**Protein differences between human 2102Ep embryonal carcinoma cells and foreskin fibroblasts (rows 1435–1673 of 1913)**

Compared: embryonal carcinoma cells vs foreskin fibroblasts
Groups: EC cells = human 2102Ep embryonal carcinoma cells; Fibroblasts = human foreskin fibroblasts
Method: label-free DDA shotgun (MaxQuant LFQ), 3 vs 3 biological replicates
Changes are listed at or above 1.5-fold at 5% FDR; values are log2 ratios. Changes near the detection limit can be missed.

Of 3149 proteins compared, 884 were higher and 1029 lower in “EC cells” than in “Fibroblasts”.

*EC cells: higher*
symbol	protein name	log2 fold change	replicates agreeing
PA2G4	Proliferation-associated protein 2G4	+1.1	3/3
SMPD4	Sphingomyelin phosphodiesterase 4	+1.1	3/3
RBM39	RNA-binding protein 39	+1.1	3/3
NAE1	NEDD8-activating enzyme E1 regulatory subunit	+1.1	3/3
DHX9	ATP-dependent RNA helicase A	+1.1	3/3
DHX36	ATP-dependent DNA/RNA helicase DHX36	+1.1	3/3
RBM25	RNA-binding protein 25	+1.1	3/3
CTNNB1	Catenin beta-1	+1.1	3/3
HNRNPM	Heterogeneous nuclear ribonucleoprotein M	+1.0	3/3
USP5	Ubiquitin carboxyl-terminal hydrolase 5	+1.0	3/3
GRWD1	Glutamate-rich WD repeat-containing protein 1	+1.0	3/3
ALYREF	THO complex subunit 4	+1.0	3/3
PRPF31	U4/U6 small nuclear ribonucleoprotein Prp31	+1.0	3/3
BRIX1	Ribosome biogenesis protein BRX1 homolog	+1.0	3/3
SRSF2	Serine/arginine-rich splicing factor 2	+1.0	3/3
G3BP1	Ras GTPase-activating protein-binding protein 1	+1.0	3/3
LSM2	U6 snRNA-associated Sm-like protein LSm2	+1.0	3/3
SNRPE	Small nuclear ribonucleoprotein E	+1.0	3/3
POLDIP2	Polymerase delta-interacting protein 2	+1.0	3/3
SSRP1	FACT complex subunit SSRP1	+1.0	3/3
UBE2A	Ubiquitin-conjugating enzyme E2 A	+1.0	3/3
TPR	Nucleoprotein TPR	+1.0	3/3
PRPF19	Pre-mRNA-processing factor 19	+1.0	3/3
CNBP	CCHC-type zinc finger nucleic acid binding protein	+1.0	3/3
NTPCR	Cancer-related nucleoside-triphosphatase	+1.0	3/3
HNRNPH1	Heterogeneous nuclear ribonucleoprotein H	+1.0	3/3
U2AF1/U2AF1L4	Splicing factor U2AF 35 kDa subunit	+1.0	3/3
SARNP	SAP domain-containing ribonucleoprotein	+1.0	3/3
SF3B1	Splicing factor 3B subunit 1	+1.0	3/3
NOL9	Polynucleotide 5'-hydroxyl-kinase NOL9	+1.0	3/3
CHTOP	Chromatin target of PRMT1 protein	+1.0	3/3
FTO	Alpha-ketoglutarate-dependent dioxygenase FTO	+1.0	3/3
SF3B2	Splicing factor 3B subunit 2	+1.0	3/3
CHCHD2/CHCHD2P9	Coiled-coil-helix-coiled-coil-helix domain-containing protein 2	+1.0	3/3
SNRNP200	U5 small nuclear ribonucleoprotein 200 kDa helicase	+1.0	3/3
BAG6	Large proline-rich protein BAG6	+1.0	3/3
LONP1	Lon protease homolog, mitochondrial	+1.0	3/3
HSPD1	60 kDa heat shock protein, mitochondrial	+1.0	3/3
FAM98B	Protein FAM98B	+1.0	3/3
DNAJA3	DnaJ homolog subfamily A member 3, mitochondrial	+0.9	3/3
HPRT1	Hypoxanthine-guanine phosphoribosyltransferase	+0.9	3/3
TOP2B	DNA topoisomerase 2-beta	+0.9	3/3
OGA	Protein O-GlcNAcase	+0.9	3/3
EIF6	Eukaryotic translation initiation factor 6	+0.9	3/3
HYOU1	Hypoxia up-regulated protein 1	+0.9	3/3
CAD	Multifunctional protein CAD	+0.9	3/3
CSTF2	Cleavage stimulation factor subunit 2	+0.9	3/3
PTGES3	Prostaglandin E synthase 3	+0.9	3/3
RPA3	Replication protein A 14 kDa subunit	+0.9	3/3
EEF2	Elongation factor 2	+0.9	3/3
PELP1	Proline-, glutamic acid- and leucine-rich protein 1	+0.9	3/3
ILF2	Interleukin enhancer-binding factor 2	+0.9	3/3
SF3B3	Splicing factor 3B subunit 3	+0.9	3/3
EFTUD2	116 kDa U5 small nuclear ribonucleoprotein component	+0.9	3/3
LSM5	U6 snRNA-associated Sm-like protein LSm5	+0.9	3/3
CNPY2	Protein canopy homolog 2	+0.9	3/3
AK2	Adenylate kinase 2, mitochondrial	+0.9	3/3
NUDT21	Cleavage and polyadenylation specificity factor subunit 5	+0.9	3/3
PFDN2	Prefoldin subunit 2	+0.9	3/3
RANBP1	Ran-specific GTPase-activating protein	+0.9	3/3
CNOT9	CCR4-NOT transcription complex subunit 9	+0.9	3/3
HSD17B10	3-hydroxyacyl-CoA dehydrogenase type-2	+0.9	3/3
TBCA	Tubulin-specific chaperone A	+0.9	3/3
PUF60	Poly(U)-binding-splicing factor PUF60	+0.9	3/3
MYG1	MYG1 exonuclease	+0.9	3/3
RBM14	RNA-binding protein 14	+0.9	3/3
EDF1	Endothelial differentiation-related factor 1	+0.9	3/3
PABPC1	Polyadenylate-binding protein 1	+0.9	3/3
PHF5A	PHD finger-like domain-containing protein 5A	+0.9	3/3
SNRNP40	U5 small nuclear ribonucleoprotein 40 kDa protein	+0.9	3/3
LUC7L	Putative RNA-binding protein Luc7-like 1	+0.9	3/3
TRA2A	Transformer-2 protein homolog alpha	+0.9	3/3
TKT	Transketolase	+0.9	3/3
WDR77	Methylosome protein WDR77	+0.9	3/3
CNOT1	CCR4-NOT transcription complex subunit 1	+0.9	3/3
SSB	Lupus La protein	+0.9	3/3
ADAR	Double-stranded RNA-specific adenosine deaminase	+0.9	3/3
EIF4A1	Eukaryotic initiation factor 4A-I	+0.9	3/3
MAT2A	S-adenosylmethionine synthase isoform type-2	+0.9	3/3
GRPEL1	GrpE protein homolog 1, mitochondrial	+0.9	3/3
SRSF5	Serine/arginine-rich splicing factor 5	+0.9	3/3
WNK1	Serine/threonine-protein kinase WNK1	+0.9	3/3
SNX2	Sorting nexin-2	+0.9	3/3
LUC7L3	Luc7-like protein 3	+0.9	3/3
ADSL	Adenylosuccinate lyase	+0.9	3/3
NAA10	N-alpha-acetyltransferase 10	+0.9	3/3
HNRNPA2B1	Heterogeneous nuclear ribonucleoproteins A2/B1	+0.9	3/3
ADRM1	Proteasomal ubiquitin receptor ADRM1	+0.9	3/3
TARS1	Threonine--tRNA ligase 1, cytoplasmic	+0.9	3/3
RNPS1	RNA-binding protein with serine-rich domain 1	+0.9	3/3
PGD	6-phosphogluconate dehydrogenase, decarboxylating	+0.9	3/3
PRMT1	Protein arginine N-methyltransferase 1	+0.9	3/3
SRSF7	Serine/arginine-rich splicing factor 7	+0.8	3/3
UBA3	NEDD8-activating enzyme E1 catalytic subunit	+0.8	3/3
UBE2I	SUMO-conjugating enzyme UBC9	+0.8	3/3
APEH	Acylamino-acid-releasing enzyme	+0.8	3/3
SRRT	Serrate RNA effector molecule homolog	+0.8	3/3
IRF3	Interferon regulatory factor 3	+0.8	3/3
LMF1	Lipase maturation factor 1	+0.8	3/3
PUDP	Pseudouridine-5'-phosphatase	+0.8	3/3
UBE2M	NEDD8-conjugating enzyme Ubc12	+0.8	3/3
HUWE1	E3 ubiquitin-protein ligase HUWE1	+0.8	3/3
RAN	GTP-binding nuclear protein Ran	+0.8	3/3
RAD21	Double-strand-break repair protein rad21 homolog	+0.8	3/3
RPF2	Ribosome production factor 2 homolog	+0.8	3/3
GOT1	Aspartate aminotransferase, cytoplasmic	+0.8	3/3
PRPF8	Pre-mRNA-processing-splicing factor 8	+0.8	3/3
HMGB1/HMGB1P1	High mobility group protein B1	+0.8	3/3
LARS1	Leucine--tRNA ligase, cytoplasmic	+0.8	3/3
ILF3	Interleukin enhancer-binding factor 3	+0.8	3/3
AIFM1	Apoptosis-inducing factor 1, mitochondrial	+0.8	3/3
HNRNPL	Heterogeneous nuclear ribonucleoprotein L	+0.8	3/3
YWHAG	14-3-3 protein gamma	+0.8	3/3
U2AF2	Splicing factor U2AF 65 kDa subunit	+0.8	3/3
SNRPN/SNRPB	Small nuclear ribonucleoprotein-associated protein N	+0.8	3/3
STIP1	Stress-induced-phosphoprotein 1	+0.8	3/3
PGK1	Phosphoglycerate kinase 1	+0.8	3/3
SRP9	Signal recognition particle 9 kDa protein	+0.8	3/3

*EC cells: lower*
gene	protein	log2 fold change	replicates agreeing
SCP2	Sterol carrier protein 2	-1.2	3/3
DYNC1H1	Cytoplasmic dynein 1 heavy chain 1	-1.2	3/3
RAB2A	Ras-related protein Rab-2A	-1.2	3/3
SKIC2	Superkiller complex protein 2	-1.2	3/3
MYL6	Myosin light polypeptide 6	-1.2	3/3
IFI16	Gamma-interferon-inducible protein 16	-1.2	3/3
DLAT	Dihydrolipoyllysine-residue acetyltransferase component of pyruvate dehydrogenase complex, mitochondrial	-1.2	3/3
CORO1C	Coronin-1C	-1.2	3/3
IDH2	Isocitrate dehydrogenase [NADP], mitochondrial	-1.2	3/3
COX6C	Cytochrome c oxidase subunit 6C	-1.2	3/3
UGGT1	UDP-glucose:glycoprotein glucosyltransferase 1	-1.2	3/3
BLVRB	Flavin reductase (NADPH)	-1.1	3/3
ANXA6	Annexin A6	-1.1	3/3
UQCRQ	Cytochrome b-c1 complex subunit 8	-1.1	3/3
GSTO1	Glutathione S-transferase omega-1	-1.1	3/3
ACTR1A	Alpha-centractin	-1.1	3/3
S100A13	Protein S100-A13	-1.1	3/3
TXN	Thioredoxin	-1.1	3/3
ZYX	Zyxin	-1.1	3/3
VPS26C	Vacuolar protein sorting-associated protein 26C	-1.1	2/2
CLU	Clusterin	-1.1	2/2
ACO1	Cytoplasmic aconitate hydratase	-1.1	3/3
NDUFS6	NADH dehydrogenase [ubiquinone] iron-sulfur protein 6, mitochondrial	-1.1	3/3
DNPH1	5-hydroxymethyl-dUMP N-hydrolase	-1.1	2/2
PPP1R7	Protein phosphatase 1 regulatory subunit 7	-1.1	3/3
NIBAN1	Protein Niban 1	-1.1	2/2
TRAM1	Translocating chain-associated membrane protein 1	-1.1	3/3
RBMS1	RNA-binding motif, single-stranded-interacting protein 1	-1.1	2/2
NCKAP1	Nck-associated protein 1	-1.1	3/3
PDCD4	Programmed cell death protein 4	-1.1	3/3
GLTP	Glycolipid transfer protein	-1.1	3/3
TRIM25	E3 ubiquitin/ISG15 ligase TRIM25	-1.1	3/3
GLUD1/GLUD2	Glutamate dehydrogenase 1, mitochondrial	-1.1	3/3
SEPTIN2	Septin-2	-1.1	3/3
SWAP70	Switch-associated protein 70	-1.1	3/3
RDH11	Retinol dehydrogenase 11	-1.1	3/3
ECHS1	Enoyl-CoA hydratase, mitochondrial	-1.1	3/3
CYFIP1	Cytoplasmic FMR1-interacting protein 1	-1.1	3/3
OSTF1	Osteoclast-stimulating factor 1	-1.1	3/3
VPS29	Vacuolar protein sorting-associated protein 29	-1.1	3/3
SDHA	Succinate dehydrogenase [ubiquinone] flavoprotein subunit, mitochondrial	-1.1	3/3
TSG101	Tumor susceptibility gene 101 protein	-1.1	3/3
SUCLG1	Succinate--CoA ligase [ADP/GDP-forming] subunit alpha, mitochondrial	-1.1	3/3
ACTR3	Actin-related protein 3	-1.1	3/3
GLRX	Glutaredoxin-1	-1.1	3/3
HSD17B12	Very-long-chain 3-oxoacyl-CoA reductase	-1.1	3/3
TPD52L2	Tumor protein D54	-1.1	3/3
ANKFY1	Rabankyrin-5	-1.1	3/3
GSK3B	Glycogen synthase kinase-3 beta	-1.1	3/3
MEMO1	Protein MEMO1	-1.1	3/3
SPCS3	Signal peptidase complex subunit 3	-1.1	3/3
ADH5	Alcohol dehydrogenase class-3	-1.1	3/3
DBNL	Drebrin-like protein	-1.1	3/3
NDUFA4	Cytochrome c oxidase subunit NDUFA4	-1.1	3/3
NDUFA3	NADH dehydrogenase [ubiquinone] 1 alpha subcomplex subunit 3	-1.1	3/3
ARPC4	Actin-related protein 2/3 complex subunit 4	-1.1	3/3
ILVBL	2-hydroxyacyl-CoA lyase 2	-1.1	3/3
RAP1B/RAP1BL	Ras-related protein Rap-1b	-1.1	3/3
SNX6	Sorting nexin-6	-1.0	3/3
IPO5	Importin-5	-1.0	3/3
ARPC2	Actin-related protein 2/3 complex subunit 2	-1.0	3/3
CTSA	Lysosomal protective protein	-1.0	3/3
SNX3	Sorting nexin-3	-1.0	3/3
RNPEP	Aminopeptidase B	-1.0	3/3
GNB1	Guanine nucleotide-binding protein G(I)/G(S)/G(T) subunit beta-1	-1.0	3/3
BDH2	Dehydrogenase/reductase SDR family member 6	-1.0	3/3
EPHX1	Epoxide hydrolase 1	-1.0	3/3
SAR1A	Small COPII coat GTPase SAR1A	-1.0	3/3
HEBP2	Heme-binding protein 2	-1.0	3/3
SEPTIN9	Septin-9	-1.0	3/3
RAB18	Ras-related protein Rab-18	-1.0	3/3
ARPC3	Actin-related protein 2/3 complex subunit 3	-1.0	3/3
TOR1AIP1	Torsin-1A-interacting protein 1	-1.0	3/3
ACTR2	Actin-related protein 2	-1.0	3/3
GABARAPL2/GABARAPL1	Gamma-aminobutyric acid receptor-associated protein-like 2	-1.0	2/2
NDUFA10	NADH dehydrogenase [ubiquinone] 1 alpha subcomplex subunit 10, mitochondrial	-1.0	3/3
SEC23A	Protein transport protein Sec23A	-1.0	3/3
AP2B1	AP-2 complex subunit beta	-1.0	3/3
ACAD9	Complex I assembly factor ACAD9, mitochondrial	-1.0	3/3
HSPA1B/HSPA1A	Heat shock 70 kDa protein 1B	-1.0	3/3
PLBD2	Putative phospholipase B-like 2	-1.0	3/3
DCTN1	Dynactin subunit 1	-1.0	3/3
SEPTIN7	Septin-7	-1.0	3/3
RAB7A	Ras-related protein Rab-7a	-1.0	3/3
IER3IP1	Immediate early response 3-interacting protein 1	-1.0	3/3
MYO18A	Unconventional myosin-XVIIIa	-1.0	3/3
HADHB	Trifunctional enzyme subunit beta, mitochondrial	-1.0	3/3
EMD	Emerin	-1.0	3/3
FASN	Fatty acid synthase	-1.0	3/3
STAT1	Signal transducer and activator of transcription 1-alpha/beta	-1.0	3/3
SEC31A	Protein transport protein Sec31A	-1.0	3/3
NRBP1	Nuclear receptor-binding protein	-1.0	3/3
RAB1B	Ras-related protein Rab-1B	-1.0	3/3
RTN3	Reticulon-3	-1.0	3/3
REXO2	Oligoribonuclease, mitochondrial	-1.0	3/3
CLIC1	Chloride intracellular channel protein 1	-1.0	3/3
CPNE3	Copine-3	-1.0	3/3
IDI1	Isopentenyl-diphosphate Delta-isomerase 1	-1.0	3/3
IKBIP	Inhibitor of nuclear factor kappa-B kinase-interacting protein	-1.0	3/3
VPS35	Vacuolar protein sorting-associated protein 35	-1.0	3/3
CMBL	Carboxymethylenebutenolidase homolog	-1.0	3/3
RRBP1	Ribosome-binding protein 1	-1.0	3/3
ARPC5	Actin-related protein 2/3 complex subunit 5	-1.0	3/3
SUMF2	Inactive C-alpha-formylglycine-generating enzyme 2	-0.9	3/3
LRRFIP2	Leucine-rich repeat flightless-interacting protein 2	-0.9	3/3
NDUFB7	NADH dehydrogenase [ubiquinone] 1 beta subcomplex subunit 7	-0.9	2/2
IQGAP1	Ras GTPase-activating-like protein IQGAP1	-0.9	3/3
DAD1	Dolichyl-diphosphooligosaccharide--protein glycosyltransferase subunit DAD1	-0.9	3/3
SEC11A	Signal peptidase complex catalytic subunit SEC11A	-0.9	3/3
KDSR	3-ketodihydrosphingosine reductase	-0.9	3/3
GNA13	Guanine nucleotide-binding protein subunit alpha-13	-0.9	3/3
PPFIBP1	Liprin-beta-1	-0.9	2/2
KPNA4	Importin subunit alpha-3	-0.9	3/3
LAMP2	Lysosome-associated membrane glycoprotein 2	-0.9	3/3
WDR1	WD repeat-containing protein 1	-0.9	3/3
MTCH1	Mitochondrial carrier homolog 1	-0.9	3/3
TUBB8	Tubulin beta-8 chain	-0.9	3/3
DYNLT1	Dynein light chain Tctex-type 1	-0.9	3/3

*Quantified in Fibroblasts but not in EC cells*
gene name	protein	replicates detected
ADGRE5	Adhesion G protein-coupled receptor E5	3/3
MTMR9	Myotubularin-related protein 9	3/3
MRM1	rRNA methyltransferase 1, mitochondrial	3/3